== ACE2 (Angiotensin-converting enzyme), Macaca mulatta ==

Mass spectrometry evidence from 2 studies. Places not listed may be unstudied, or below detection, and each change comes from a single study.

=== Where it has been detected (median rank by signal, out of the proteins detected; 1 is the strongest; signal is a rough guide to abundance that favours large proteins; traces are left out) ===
- kidney  no. 2200 of 5900 (1 study)

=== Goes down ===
- gestation day 110 vs day 85 — albumin-depleted amniotic fluid from pregnant rhesus macaques — 5.2x (n=7)
- gestation day 135 vs day 85 — albumin-depleted amniotic fluid from pregnant rhesus macaques — 3.6x (n=7)